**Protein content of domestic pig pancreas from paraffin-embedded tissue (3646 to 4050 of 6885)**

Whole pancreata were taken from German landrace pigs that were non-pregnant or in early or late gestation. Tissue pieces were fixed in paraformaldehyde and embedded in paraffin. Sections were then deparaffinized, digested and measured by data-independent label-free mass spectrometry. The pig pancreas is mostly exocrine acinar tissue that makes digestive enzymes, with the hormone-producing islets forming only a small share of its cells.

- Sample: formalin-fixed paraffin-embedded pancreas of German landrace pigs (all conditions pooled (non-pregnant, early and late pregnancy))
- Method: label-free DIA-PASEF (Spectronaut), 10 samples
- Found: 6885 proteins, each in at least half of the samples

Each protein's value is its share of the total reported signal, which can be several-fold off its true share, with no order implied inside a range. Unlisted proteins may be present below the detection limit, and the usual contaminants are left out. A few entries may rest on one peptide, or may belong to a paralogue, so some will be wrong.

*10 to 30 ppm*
- AAK1 – AP2-associated protein kinase 1
- ACACA – Acetyl-CoA carboxylase 1
- ACSS2 – Propionate--CoA ligase
- ADAM9 – ADAM metallopeptidase domain 9
- AGPS – Alkylglycerone-phosphate synthase
- AKAP8L – A kinase (PRKA) anchor protein 8-like
- ALG3 – Dol-P-Man:Man(5)GlcNAc(2)-PP-Dol alpha-1,3-mannosyltransferase
- AMFR – E3 ubiquitin-protein ligase AMFR
- ANKRD46 – Ankyrin repeat domain-containing protein 46
- ANXA10 – Annexin A10
- APOR – Apolipoprotein R
- ARHGAP35 – Rho GTPase-activating protein 35
- ARHGAP5 – Rho GTPase activating protein 5
- ARHGEF5 – Rho guanine nucleotide exchange factor 5
- ARIH1 – RBR-type E3 ubiquitin transferase
- ARPP19 – cAMP-regulated phosphoprotein 19
- ARSB – Arylsulfatase B
- ARVCF – ARVCF delta catenin family member
- ASCC3 – Activating signal cointegrator 1 complex subunit 3
- ATG16L1 – Autophagy related 16 like 1
- ATG4B – Cysteine protease
- ATP9B – Phospholipid-transporting ATPase
- ATXN3 – ubiquitinyl hydrolase 1
- BAG4 – BAG cochaperone 4
- BAK1 – BCL2 antagonist/killer 1
- BCCIP – BRCA2 and CDKN1A interacting protein
- BCL10 – BCL10 immune signaling adaptor
- BIN3 – Bridging integrator 3
- BIRC6 – Baculoviral IAP repeat containing 6
- BOLA3 – BolA family member 3
- BRD3 – Bromodomain containing 3
- BRD4 – Bromodomain containing 4
- BRD8 – Bromodomain containing 8
- BRI3 – Membrane protein BRI3
- BSCL2 – Seipin
- BYSL – Bystin like
- CA3 – Carbonic anhydrase 3
- CABLES1 – Cdk5 and Abl enzyme substrate 1
- CAPN7 – Calpain-7
- CARD19 – Caspase recruitment domain family member 19
- CBX1 – Chromobox 1
- CCDC69 – Coiled-coil domain containing 69
- CCDC90B – Coiled-coil domain containing 90B
- CCNYL1 – Cyclin Y like 1
- CCZ1 – CCZ1 homolog, vacuolar protein trafficking and biogenesis associated
- CDC42EP5 – CDC42 effector protein 5
- CHCHD10 – Coiled-coil-helix-coiled-coil-helix domain containing 10
- CHMP7 – Charged multivesicular body protein 7
- CIAO2B – Cytosolic iron-sulfur assembly component 2B
- CLCN7 – Chloride channel protein
- CNOT2 – CCR4-NOT transcription complex subunit 2
- CNOT6L – poly(A)-specific ribonuclease
- COBL – Cordon-bleu WH2 repeat protein
- COIL – Coilin
- COL6A5 – Collagen type VI alpha 5 chain
- COMMD6 – COMM domain-containing protein 6
- COPG2 – Coatomer subunit gamma
- COQ5 – 2-methoxy-6-polyprenyl-1,4-benzoquinol methylase, mitochondrial
- CPEB3 – Cytoplasmic polyadenylation element binding protein 3
- CRBN – Protein cereblon
- CTBS – Chitobiase
- CXCL12 – Stromal cell-derived factor 1
- CYB561D2 – ascorbate ferrireductase (transmembrane)
- DBN1 – Drebrin 1
- DDI1 – DNA damage inducible 1 homolog 1
- DDX10 – ATP-dependent RNA helicase
- DDX39A – RNA helicase
- DDX41 – RNA helicase
- DDX47 – ATP-dependent RNA helicase
- DDX54 – RNA helicase
- DEF6 – DEF6 guanine nucleotide exchange factor
- DHX30 – ATP-dependent RNA helicase DHX30
- DHX36 – RNA helicase
- DLGAP4 – DLG associated protein 4
- DNAJB12 – DnaJ heat shock protein family (Hsp40) member B12
- DNAJB6 – DnaJ heat shock protein family (Hsp40) member B6
- DNAJC21 – DnaJ homolog subfamily C member 21
- DUS3L – tRNA-dihydrouridine(47) synthase
- DUSP19 – Nucleoporin NUP35
- DVL3 – Dishevelled segment polarity protein 3
- DXO – Decapping nuclease
- EBNA1BP2 – EBNA1 binding protein 2
- EGF – Pro-epidermal growth factor
- EGLN1 – hypoxia-inducible factor-proline dioxygenase
- EIF4G3 – Eukaryotic translation initiation factor 4 gamma 3
- ELMOD2 – ELMO domain containing 2
- ELOA – Elongin-A
- ELOF1 – Transcription elongation factor 1 homolog
- ENPP7 – Ectonucleotide pyrophosphatase/phosphodiesterase 7
- EPS15 – Epidermal growth factor receptor pathway substrate 15
- EPS15L1 – Epidermal growth factor receptor pathway substrate 15 like 1
- ERBB2 – Receptor protein-tyrosine kinase
- ESAM – Endothelial cell adhesion molecule
- EXOC2 – Exocyst complex component 2
- EXOC7 – Exocyst complex component 7
- EXOSC2 – Exosome component 2
- EXOSC3 – Ribosomal RNA-processing protein 40
- EXOSC7 – Ribosomal RNA-processing protein 42
- FAM120C – Family with sequence similarity 120C
- FAM32A – Protein FAM32A
- FAM83H – Family with sequence similarity 83 member H
- FBLN7 – Fibulin 7
- FBXO22 – F-box only protein 22 isoform a
- FBXO4 – F-box only protein 4
- FBXW5 – F-box and WD repeat domain containing 5
- FCGRT – IgG receptor FcRn large subunit p51
- FCN2 – Ficolin-2
- FGFR1OP2 – FGFR1 oncogene partner 2
- FHIP2A – FHF complex subunit HOOK interacting protein 2A
- FHL2 – Four and a half LIM domains 2
- FIBP – Acidic fibroblast growth factor intracellular-binding protein
- FKBP8 – peptidylprolyl isomerase
- FTCD – Formimidoyltransferase-cyclodeaminase
- FUNDC1 – FUN14 domain containing 1
- GGT5 – Gamma-glutamyltransferase 5
- GLUL – Glutamine synthetase
- GNG2 – Guanine nucleotide-binding protein subunit gamma
- GPR107 – G protein-coupled receptor 107
- GPX7 – Glutathione peroxidase
- Grb10 – Growth factor receptor-bound protein 10
- GRB14 – Growth factor receptor bound protein 14
- GRK2 – G protein-coupled receptor kinase
- GRWD1 – Glutamate-rich WD repeat-containing protein 1
- GTF2B – Transcription initiation factor IIB
- GTPBP3 – GTP binding protein 3, mitochondrial
- GTPBP8 – GTP-binding protein 8
- H2AC25 – Histone H2A
- HDAC10 – Histone deacetylase 10
- HDDC2 – 5'-deoxynucleotidase HDDC2
- HEATR5B – HEAT repeat containing 5B
- HMGCS1 – Hydroxymethylglutaryl-CoA synthase
- HOGA1 – 4-hydroxy-2-oxoglutarate aldolase, mitochondrial
- HSCB – HscB mitochondrial iron-sulfur cluster cochaperone
- ICMT – Protein-S-isoprenylcysteine O-methyltransferase
- IDNK – Gluconokinase
- IGFBP7 – Insulin like growth factor binding protein 7
- IMP3 – U3 small nucleolar ribonucleoprotein protein IMP3
- IRF2BP1 – Interferon regulatory factor 2 binding protein 1
- ITGB4 – Integrin beta
- ITPRIPL2 – ITPRIP like 2
- IWS1 – Interacts with SUPT6H, CTD assembly factor 1
- KANSL3 – KAT8 regulatory NSL complex subunit 3
- KATNA1 – Katanin p60 ATPase-containing subunit A1
- KCMF1 – E3 ubiquitin-protein ligase KCMF1
- KCNQ1 – Potassium voltage-gated channel subfamily KQT member 1
- KCTD14 – BTB domain-containing protein
- KDM1A – Lysine-specific histone demethylase
- KIF1A – Kinesin family member 1A
- KLHDC4 – Kelch domain containing 4
- L2HGDH – L-2-hydroxyglutarate dehydrogenase, mitochondrial
- LDLRAP1 – Low density lipoprotein receptor adaptor protein 1
- LEMD3 – Inner nuclear membrane protein Man1 isoform 1
- LIPC – Hepatic triacylglycerol lipase
- LRCH4 – Leucine rich repeats and calponin homology domain containing 4
- LSG1 – Large subunit GTPase 1 homolog
- LTBP4 – Latent transforming growth factor beta binding protein 4
- LYSMD2 – LysM and putative peptidoglycan-binding domain-containing protein 2
- MACO1 – Macoilin
- MAD1L1 – Mitotic arrest deficient 1 like 1
- MAGI1 – Membrane associated guanylate kinase, WW and PDZ domain containing 1
- MAGIX – MAGI family member, X-linked
- MAN1A2 – alpha-1,2-Mannosidase
- MAP1B – Microtubule associated protein 1B
- MAP2K6 – mitogen-activated protein kinase kinase
- MAP3K7 – Mitogen-activated protein kinase kinase kinase 7
- MAPRE3 – Microtubule associated protein RP/EB family member 3
- MCEE – Methylmalonyl-CoA epimerase
- ME2 – Malic enzyme
- MEA1 – Male-enhanced antigen 1
- MERTK – receptor protein-tyrosine kinase
- MFAP1 – Microfibril associated protein 1
- MFF – Mitochondrial fission factor
- MGMT – Methylated-DNA--protein-cysteine methyltransferase
- MIOS – Meiosis regulator for oocyte development
- MIPEP – Mitochondrial intermediate peptidase
- MKRN2 – E3 ubiquitin-protein ligase makorin-2
- MOB2 – MOB kinase activator 2
- MOB3A – MOB kinase activator 3A
- MOSPD1 – Motile sperm domain-containing protein 1
- MRE11 – Double-strand break repair protein
- MRGBP – MRG domain binding protein
- MRM3 – Mitochondrial rRNA methyltransferase 3
- MRPL11 – Large ribosomal subunit protein uL11m
- MRPL13 – 39S ribosomal protein L13, mitochondrial
- MRPL2 – Mitochondrial ribosomal protein L2
- MRPL22 – Large ribosomal subunit protein uL22m
- MRPL37 – Large ribosomal subunit protein mL37
- MRPL38 – Large ribosomal subunit protein mL38
- MRPL41 – Mitochondrial ribosomal protein L41
- MRPL42 – Large ribosomal subunit protein mL42
- MRPL44 – Large ribosomal subunit protein mL44
- MRPL46 – Large ribosomal subunit protein mL46
- MRPS18A – Mitochondrial ribosomal protein S18A
- MRPS2 – Mitochondrial ribosomal protein S2
- MRPS26 – Small ribosomal subunit protein mS26
- MRPS30 – 39S ribosomal protein S30, mitochondrial
- MRPS9 – Mitochondrial ribosomal protein S9
- MRRF – Mitochondrial ribosome recycling factor
- MTFR1L – Mitochondrial fission regulator
- MX2 – Interferon-induced GTP-binding protein Mx2
- N4BP2L1 – NEDD4 binding protein 2 like 1
- NAA20 – N-alpha-acetyltransferase 20
- NAA35 – N-alpha-acetyltransferase 35, NatC auxiliary subunit
- NAMPT – Nicotinamide phosphoribosyltransferase
- NAPB – NSF attachment protein beta
- NCAM1 – Neural cell adhesion molecule 1
- NCOR1 – Nuclear receptor corepressor 1
- NDEL1 – Nuclear distribution protein nudE-like 1
- NDUFA1 – NADH dehydrogenase [ubiquinone] 1 alpha subcomplex subunit 1
- NDUFAF2 – NADH:ubiquinone oxidoreductase complex assembly factor 2
- NDUFB1 – NADH dehydrogenase [ubiquinone] 1 beta subcomplex subunit 1
- NEFL – Neurofilament light polypeptide
- NEIL2 – Nei like DNA glycosylase 2
- NFIB – Nuclear factor 1
- NFS1 – cysteine desulfurase
- NFU1 – NFU1 iron-sulfur cluster scaffold homolog, mitochondrial
- NIF3L1 – NIF3-like protein 1
- NOP14 – NOP14 nucleolar protein
- NPY – Pro-neuropeptide Y
- NQO1 – NAD(P)H dehydrogenase [quinone] 1
- NT5C – 5', 3'-nucleotidase, cytosolic
- NTAN1 – Protein N-terminal asparagine amidohydrolase
- NUB1 – Negative regulator of ubiquitin like proteins 1
- NUBP2 – NUBP iron-sulfur cluster assembly factor 2, cytosolic
- NUP107 – Nuclear pore complex protein
- NUP155 – Nucleoporin 155
- NUP62 – Nucleoporin 62
- NUP85 – Nuclear pore complex protein Nup85
- NXF1 – Nuclear RNA export factor 1
- OAS2 – 2'-5' oligoadenylate synthase
- OGA – O-GlcNAcase
- OSBPL2 – Oxysterol-binding protein
- OSBPL7 – Oxysterol-binding protein
- OTUD6B – ubiquitinyl hydrolase 1
- OXR1 – Oxidation resistance protein 1
- PARD6B – Par-6 family cell polarity regulator beta
- PBX1 – PBX homeobox 1
- PCBP3 – Poly(rC) binding protein 3
- PCYOX1L – Prenylcysteine oxidase 1 like
- PDE4D – Phosphodiesterase
- PELP1 – Proline, glutamate and leucine rich protein 1
- PEX5 – Peroxisomal targeting signal 1 receptor
- PFKM – ATP-dependent 6-phosphofructokinase, muscle type
- PFKP – ATP-dependent 6-phosphofructokinase
- PGAM5 – Serine/threonine-protein phosphatase PGAM5, mitochondrial
- PGAP1 – GPI inositol-deacylase
- PHYKPL – 5-phosphohydroxy-L-lysine phospho-lyase
- PIH1D1 – PIH1 domain-containing protein 1
- PIK3C2B – Phosphatidylinositol-4-phosphate 3-kinase catalytic subunit type 2 beta
- PKN1 – protein kinase C
- PLEKHA5 – Pleckstrin homology domain containing A5
- PMPCA – Alpha-MPP
- PNKD – PNKD metallo-beta-lactamase domain containing
- PNO1 – RNA-binding protein PNO1
- PNP – Purine nucleoside phosphorylase
- POLR2F – DNA-directed RNA polymerases I, II, and III subunit RPABC2
- POLR2H – DNA-directed RNA polymerases I, II, and III subunit RPABC3
- POLR2J – DNA-directed RNA polymerase RBP11-like dimerisation domain-containing protein
- POU2F1 – POU domain, class 2, transcription factor 1
- PPAN – Brix domain-containing protein
- PPFIA1 – PTPRF interacting protein alpha 1
- PPHLN1 – Periphilin 1
- PPP1R12C – Protein phosphatase 1 regulatory subunit
- PPP3CB – Serine/threonine-protein phosphatase
- PPP3CC – Serine/threonine-protein phosphatase
- PPWD1 – peptidylprolyl isomerase
- PRKCI – Protein kinase C iota type
- PRKD3 – Serine/threonine-protein kinase
- PRR15L – Proline rich 15 like
- PRSS8 – Serine protease 8
- PSEN1 – Presenilin
- PSMD10 – Proteasome 26S subunit, non-ATPase 10
- PSME3IP1 – Proteasome activator subunit 3 interacting protein 1
- PSMG1 – Proteasome assembly chaperone 1
- PTP4A1 – Protein tyrosine phosphatase type IVA 1
- PTPN12 – protein-tyrosine-phosphatase
- PTPRN2 – Protein tyrosine phosphatase receptor type N2
- PVR – PVR cell adhesion molecule
- PXMP2 – Peroxisomal membrane protein 2
- Q29550 – Liver carboxylesterase
- QKI – KH domain-containing RNA-binding protein QKI
- RAB11FIP2 – Rab11 family-interacting protein 2
- RAB13 – Ras-related protein Rab-13
- RAB43 – RAB43, member RAS onco family
- RABL3 – Rab-like protein 3
- RAI14 – Ankycorbin
- RALGAPA2 – Ral GTPase activating protein catalytic subunit alpha 2
- RAMAC – RNMT-activating mini protein
- RBM22 – Pre-mRNA-splicing factor RBM22
- RCOR1 – REST corepressor 1
- REPS1 – RALBP1 associated Eps domain containing 1
- RFTN2 – Raftlin family member 2
- RHOB – Ras homolog family member B
- RHOT2 – Mitochondrial Rho GTPase 2
- RHPN2 – Rhophilin Rho GTPase binding protein 2
- RIC8A – Synembryn
- RING1 – E3 ubiquitin-protein ligase RING1
- RIOK1 – Serine/threonine-protein kinase RIO1
- RIOX1 – Bifunctional lysine-specific demethylase and histidyl-hydroxylase
- RNASE4 – Ribonuclease 4
- RNF146 – E3 ubiquitin-protein ligase
- RNF214 – Ring finger protein 214
- RNF31 – RBR-type E3 ubiquitin transferase
- RP2 – Protein XRP2
- RPH3A – Rabphilin 3A
- RPP30 – Ribonuclease P/MRP subunit p30
- RRAGA – Ras-related GTP-binding protein
- RRP8 – Ribosomal RNA-processing protein 8
- RXRB – Retinoic acid receptor RXR-beta
- S100A16 – EF-hand domain-containing protein
- SARS2 – serine--tRNA ligase
- SBSPON – Somatomedin B and thrombospondin type 1 domain containing
- SCAF8 – SR-related CTD associated factor 8
- SCRN3 – Secernin 3
- SEC31B – SEC31 homolog B, COPII coat complex component
- SERPINA5 – Plasma serine protease inhibitor preproprotein
- SIN3A – Paired amphipathic helix protein Sin3a
- SLA2 – MHC class I antigen
- SLAIN2 – SLAIN motif family member 2
- SLC27A3 – long-chain-fatty-acid--CoA ligase
- SLC30A7 – Zinc transporter
- SLC33A1 – Solute carrier family 33 member 1
- SLC35B1 – Solute carrier family 35 member B1
- SLC7A6OS – Probable RNA polymerase II nuclear localization protein SLC7A6OS
- SLTM – SAFB like transcription modulator
- SMDT1 – Essential MCU regulator, mitochondrial
- SMG5 – Nonsense-mediated mRNA decay factor
- SNAPIN – SNARE-associated protein Snapin
- SNRNP27 – U4/U6.U5 small nuclear ribonucleoprotein 27 kDa protein
- SORBS3 – Vinexin
- SPATS2 – Spermatogenesis associated serine rich 2
- SPTA1 – Spectrin alpha, erythrocytic 1
- STAG2 – Cohesin subunit SA
- STK38L – Serine/threonine kinase 38 like
- STXBP6 – Syntaxin binding protein 6
- SVIL – Supervillin
- SWAP70 – Switching B cell complex subunit SWAP70
- SYMPK – Symplekin scaffold protein
- TACC1 – Transforming acidic coiled-coil containing protein 1
- TACO1 – Translational activator of cytochrome c oxidase I
- TAF4 – TATA-box binding protein associated factor 4
- TAPBP – Tapasin
- TBL3 – Transducin beta like 3
- TGFB1I1 – Transforming growth factor beta-1-induced transcript 1 protein
- THNSL1 – Threonine synthase like 1
- THOC6 – THO complex 6
- THUMPD2 – THUMP domain containing 2
- TIMM17B – Mitochondrial import inner membrane translocase subunit TIM17
- TIMM50 – Mitochondrial import inner membrane translocase subunit TIM50
- TMEM102 – Transmembrane protein 102
- TMEM106B – Transmembrane protein 106B
- TMEM11 – Transmembrane protein 11
- TMEM120A – Ion channel TACAN
- TMEM120B – Transmembrane protein 120B
- TMEM219 – Transmembrane protein 219
- TMEM245 – Transmembrane protein 245
- TMEM68 – Transmembrane protein 68
- TMOD2 – Tropomodulin 2
- TMPRSS4 – Transmembrane serine protease 4
- TOMM22 – Mitochondrial import receptor subunit TOM22 homolog
- TOMM5 – Translocase of outer mitochondrial membrane 5
- TOR1AIP2 – Torsin 1A interacting protein 2
- TPD52L1 – TPD52 like 1
- TRAF6 – TNF receptor-associated factor 6
- TRAPPC8 – Trafficking protein particle complex 8
- TRIM2 – Tripartite motif-containing protein 2
- TRIP12 – E3 ubiquitin-protein ligase
- TRMT61A – tRNA (adenine(58)-N(1))-methyltransferase catalytic subunit TRMT61A
- TRPT1 – 2'-phosphotransferase
- TSC22D1 – TSC22 domain family protein 1
- TXNDC9 – Thioredoxin domain-containing protein 9
- UACA – Uveal autoantigen with coiled-coil domains and ankyrin repeats
- UBAP2 – Ubiquitin associated protein 2
- UBE2H – E2 ubiquitin-conjugating enzyme
- UBE2I – SUMO-conjugating enzyme UBC9
- UBE3A – Ubiquitin-protein ligase E3A
- UBQLN4 – Ubiquilin 4
- UCK1 – uridine/cytidine kinase
- UGT8 – UDP glycosyltransferase 8
- ULK1 – Serine/threonine-protein kinase
- UQCC2 – Mitochondrial nucleoid factor 1
- URI1 – URI1 prefoldin like chaperone
- USP19 – ubiquitinyl hydrolase 1
- USP4 – Ubiquitin carboxyl-terminal hydrolase 4
- USP43 – Ubiquitin specific peptidase 43
- UTP18 – UTP18 small subunit processome component
- UTP20 – UTP20 small subunit processome component
- VAV2 – Vav guanine nucleotide exchange factor 2
- VCAM1 – Ig-like domain-containing protein
- WDFY1 – WD repeat and FYVE domain containing 1
- WDR18 – WD repeat-containing protein 18
- WDR3 – WD repeat domain 3
- WNT8B – Protein Wnt
- XPC – XPC complex subunit, DNA damage recognition and repair factor
- XPO4 – Exportin-4
- XRN1 – 5'-3' exoribonuclease 1
- YAP1 – Transcriptional coactivator YAP1
- YDJC – Carbohydrate deacetylase
- ZC3H7B – Zinc finger CCCH-type containing 7B
- ZDHHC5 – Palmitoyltransferase
- ZFAND2B – Zinc finger AN1-type containing 2B
- ZFYVE16 – Zinc finger FYVE domain-containing protein 16
- ZNF524 – Zinc finger protein 524
- ZNF879 – Zinc finger protein 879
- ZNRF2 – RING-type E3 ubiquitin transferase